**Rnf166 – E3 ubiquitin-protein ligase RNF166 in Mus musculus [Q3U9F6]**

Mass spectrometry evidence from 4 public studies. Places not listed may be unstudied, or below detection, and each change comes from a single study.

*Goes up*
- zygotene vs leptotene spermatocytes [sorted male germ cells from mouse testis]: quantified only in Zygotene (n=3)

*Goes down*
- Myc knockout vs control [splenic follicular B cells from mice, sorted and activated in culture with anti-IgM and IL-4 for 24 h]: 2.3× (n=3)
- methyl beta-cyclodextrin (6 h) vs vehicle [membrane fraction of bone marrow cells from INR leukemic mice cultured ex vivo]: 1.5× (n=3)
- CpG vs mock [MutuDC dendritic cell line from mouse]: 2.6× (n=3)
- early diplotene vs late pachytene spermatocytes [sorted male germ cells from mouse testis]: 1.6× (n=3)